Chlamydomonas reinhardtii PHB2, Prohibitin

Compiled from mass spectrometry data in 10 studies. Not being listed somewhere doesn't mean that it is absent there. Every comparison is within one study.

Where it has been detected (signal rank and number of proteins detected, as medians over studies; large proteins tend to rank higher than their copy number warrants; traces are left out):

cultured cells | #570 of 1900 (9 studies, middle half 480 to 640)

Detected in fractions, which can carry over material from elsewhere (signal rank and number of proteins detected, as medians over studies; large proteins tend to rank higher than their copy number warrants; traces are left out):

cultured cells, mitochondria | #34 of 600 (1 study)
cultured cells, thylakoid membranes | #140 of 1300 (1 study)

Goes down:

Chlamydomonas reinhardtii cells grown photoautotrophically in TP medium (strains CC-124, CC-125 and CC-4375 IFT46::YFP) | high light for 24 h vs normal light | 1.7× (n=12)